Sus scrofa NAPA – NSF attachment protein alpha

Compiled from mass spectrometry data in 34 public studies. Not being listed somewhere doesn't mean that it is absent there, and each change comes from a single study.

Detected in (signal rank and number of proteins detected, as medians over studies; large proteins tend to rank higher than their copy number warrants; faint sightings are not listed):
  caudate nucleus — #320 of 5100 (1 study)
  cerebral cortex — #400 of 4600 (1 study)
  peripheral blood mononuclear cells — #360 of 2800 (1 study)
  anterior pituitary cells — #590 of 6400 (1 study)
  endometrium — #530 of 5100 (1 study)
  pancreas — #760 of 6500 (2 studies, 650 to 860)
  bladder urothelium — #230 of 490 (1 study)
  airway leukocytes — #570 of 2400 (1 study)
  pancreatic ductal organoids — #1200 of 8300 (1 study)
  liver — #820 of 3700 (2 studies, 720 to 920)
  longissimus dorsi muscle — #1000 of 5100 (1 study)
  breast — #660 of 2200 (1 study)
  granulosa cells — #890 of 3700 (2 studies, 770 to 1000)
  cecum — #870 of 3500 (1 study)
  proximal colon — #860 of 3500 (1 study)
  right atrium — #1100 of 5200 (1 study)
  lung — #970 of 4200 (2 studies, 600 to 1300)
  kidney — #900 of 3300 (1 study)
  distal colon — #880 of 3200 (1 study)
  artery — #720 of 2100 (1 study)
  left atrium — #1100 of 5200 (1 study)
  lung lower lobe — #940 of 3200 (1 study)
  IPEC-J2 cells (Sus scrofa with Salmonella enterica) — #750 of 2100 (1 study)
  IPEC-J2 cells — #750 of 2000 (1 study)
  blood plasma — #540 of 1000 (1 study)
  stomach pylorus — #940 of 3000 (1 study)
  lung — #1200 of 4600 (1 study)
  lung upper lobe — #920 of 2900 (1 study)
  right ventricle — #1300 of 5000 (1 study)
  left ventricle — #1300 of 5000 (1 study)
  glomerulus — #690 of 1400 (1 study)
  duodenum — #1100 of 3500 (1 study)
  skeletal muscle — #1100 of 3000 (1 study)
  jejunum — #720 of 1300 (1 study)
  jejunum — #1200 of 3500 (1 study)
  sperm — #830 of 1500 (2 studies, 780 to 880)
  fermented sausage (Sus scrofa with Lactococcus lactis) — #960 of 1900 (1 study)
  jejunum (Sus scrofa domesticus with Porcine epidemic diarrhea virus) — #780 of 1300 (1 study)
  ileum — #1500 of 3300 (1 study)
  sperm — #1100 of 1700 (1 study)
  heart — #1400 of 2400 (1 study)

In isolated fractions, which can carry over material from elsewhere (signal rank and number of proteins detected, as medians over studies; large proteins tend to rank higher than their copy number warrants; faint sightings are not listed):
  gastric parietal cells, tubulovesicles — #430 of 2400 (1 study)
  seminal plasma, extracellular vesicles — #380 of 1800 (1 study)
  gastric parietal cells, stimulation-associated vesicles — #460 of 2400 (1 study)
  liver, microsomes — #460 of 1800 (1 study)
  artery, decellularized extracellular matrix — #690 of 2400 (1 study)

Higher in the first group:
  6 months vs 0 months old, small-body Lijiang pigs — longissimus dorsi muscle of small-body Lijiang pigs — 1.6-fold (n=3)